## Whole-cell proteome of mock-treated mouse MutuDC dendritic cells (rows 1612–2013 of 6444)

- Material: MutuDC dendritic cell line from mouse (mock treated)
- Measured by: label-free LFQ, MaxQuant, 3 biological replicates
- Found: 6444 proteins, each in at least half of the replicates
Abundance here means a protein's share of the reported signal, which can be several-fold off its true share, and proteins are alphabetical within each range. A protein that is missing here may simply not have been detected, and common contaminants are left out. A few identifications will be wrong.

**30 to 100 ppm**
- Acads
- Acap1
- Acot9
- Add1
- Adgre5
- Adk
- Adpgk
- Adprh
- Adrm1
- Ago2
- Akap9
- Akt1
- Alcam
- Aldh3a2
- Ampd2
- Ankrd13a
- Ap2a1
- Ap3m1
- Arf4
- Arf5
- Arfgap2
- Arfgef1
- Arhgap17
- Arid2
- Arih1
- Arl1
- Asf1b
- Ash2l
- Asl
- Atad3a
- Atp5mf
- Atp5mk
- Atp6v1c1
- Atp6v1g1
- Aurkb
- Bcat2
- Bid
- Bin1
- Bod1l
- Bop1
- Brcc3
- Brd2
- Ca2
- Camk1d
- Casp2
- Cc2d1b
- Ccar2
- Ccdc88a
- Ccdc93
- Ccnt1
- Cebpz
- Cert1
- Champ1
- Chd8
- Chtop
- Chuk
- Cisd1
- Clcc1
- Cltb
- Cmtr1
- Cnot9
- Col4a1
- Creg1
- Crip2
- Crkl
- Crlf3
- Crnkl1
- Cryz
- Cstf3
- Ctbp1
- Ctnna1
- Ctnnbl1
- Ctsa
- Ctsb
- Cwf19l1
- Cybc1
- Cycs
- Dad1
- Dap3
- Ddi2
- Ddx24
- Ddx27
- Ddx54
- Dera
- Dhx29
- Dido1
- Dnajc9
- Dnmt3a
- Dnph1
- Dock7
- Dpf2
- Dpp9
- Drg2
- Dynlrb1
- Eed
- Eef1e1
- Eefsec
- Eif2ak2
- Eif2b1
- Eif2b2
- Eif4g3
- Elac2
- Eloa
- Elovl1
- Emd
- Eml2
- Enah
- Erbin
- Ercc6l
- Erlin1
- Ermp1
- Etfdh
- Ezh2
- Fam111a
- Fam177a1
- Fcrla
- Fip1l1
- Fkbp15
- G6pdx
- Galnt2
- Galnt7
- Gapvd1
- Gba1
- Gcc2
- Gclm
- Gemin5
- Gigyf2
- Glrx
- Glrx5
- Glyr1
- Gmfb
- Gmppa
- Gnas
- Gnl1
- Gnpda1
- Golga2
- Golga5
- Gorasp2
- Gpx4
- Gripap1
- Gtf2f1
- Gtpbp1
- H2-DMa
- Hacd2
- Hadh
- Hdgfl2
- Hells
- Hk3
- Hmgb3
- Hmgcl
- Hnrnph2
- Hook3
- Hsdl2
- Htt
- Iah1
- Iap
- Ifitm3
- Ik
- Ikbkb
- Ilkap
- Incenp
- Ints1
- Ints3
- Ints7
- Ipo11
- Isoc1
- Ist1
- Itgal
- Itsn1
- Ivd
- Kdm3b
- Kgd4
- Kif15
- Kif20a
- Kif23
- Klc2
- Kmt2a
- Kntc1
- Kpna3
- Ktn1
- Lamtor2
- Lcp2
- Limd1
- Lims1
- Lnpk
- Lsm3
- Lss
- Ly75
- Mad1l1
- Mad2l1
- Man2a1
- Map4k1
- Map7d1
- Mapkapk2
- Mark2
- Mfap1b/Mfap1a
- Mob1b/Mob1a
- Mtx1
- Mydgf
- Naalad2
- Napg
- Naxd
- Naxe
- Ncf4
- Ndufa13
- Ndufa4
- Ndufs2
- Ndufs7
- Ndufv2
- Nedd8
- Nemf
- Nherf1
- Nifk
- Nip7
- Nisch
- Nmi
- Nop16
- Nsd3
- Nudcd2
- Nufip2
- Nup54
- Nup85
- Nup88
- Opa1
- Otud4
- Paf1
- Pak1
- Parvb
- Pc
- Pcbp4
- Pcid2
- Pck2
- Pcmt1
- Pdcd6
- Pdha1
- Pfdn6
- Pgam5
- Pik3ap1
- Pin1
- Pip4k2a
- Plk4
- Plp2
- Pml
- Pmpcb
- Pola2
- Pold1
- Pom121
- Pon2
- Ppa2
- Ppan
- Ppfibp2
- Ppih
- Ppp1r2
- Ppp2r2a
- Ppp2r5c
- Ppp4c
- Prcp
- Prex1
- Prim2
- Prkaa1
- Prkar2b
- Prkcd
- Prp4k
- Prrc2a
- Ptpn23
- Ptrh2
- Ptrhd1
- Purb
- Pyhin1
- Qdpr
- Qki
- Rab35
- Rab3gap1
- Rad50
- Ralb
- Ranbp9
- Rbbp5
- Rbm10
- Rbm12
- Rbm22
- Rbm28
- Rbm47
- Rcor1
- Rdh11
- Rer1
- Retreg1
- Rheb
- Ripk1
- Rnf20
- Rnmt
- Rpf2
- Rprd2
- Rragc
- Rrp1
- Rrp9
- Rtf1
- S100a13
- Safb
- Samm50
- Sap18
- Sbds
- Sbf1
- Scamp3
- Sdcbp
- Sec23ip
- Sel1l
- Selenof
- Sf3b4
- Sf3b6
- Sh3gl1
- Shc1
- Sin3a
- Sipa1
- Skic8
- Sltm
- Snap23
- Snx27
- Soat1
- Spag7
- Spr
- Sptlc1
- Srbd1
- Srgap2
- Srpk1
- Ssu72
- Stag1
- Stat5a
- Stat6
- Sting1
- Stk10
- Stk17b
- Stk24
- Stx5
- Suclg2
- Sugp1
- Suz12
- Sv2a
- Syap1
- Szt2
- Tax1bp1
- Tbc1d1
- Tbc1d15
- Tbcd
- Tcf25
- Tfip11
- Tgfb1
- Thoc1
- Thop1
- Thumpd3
- Timeless
- Tm9sf4
- Tmem109
- Tmem165
- Tmem43
- Tmx3
- Tnpo2
- Tomm40
- Trappc11
- Trex1
- Trip13
- Trmt112
- Trmt1l
- Trpv2
- Tsg101
- Tsr1
- Tuba1c
- Tuba4a
- Uba3
- Ube2s
- Ube3a
- Ube4b
- Ugdh
- Ugp2
- Uqcrq
- Usp47
- Utp15
- Utp20
- Vbp1
- Vps25
- Vti1b
- Vwa5a
- Washc2
- Wbp11
- Wdfy3
- Wdr18
- Wdr26
- Wdr3
- Wdr75
- Wee1
- Wipf1
- Wnk1
- Xpo5
- Ykt6
- Ylpm1
- Yme1l1
- Zc3h13
- Zc3h14
- Zc3h15
- Zc3h4
- Znf326
- Znf512
- Zw10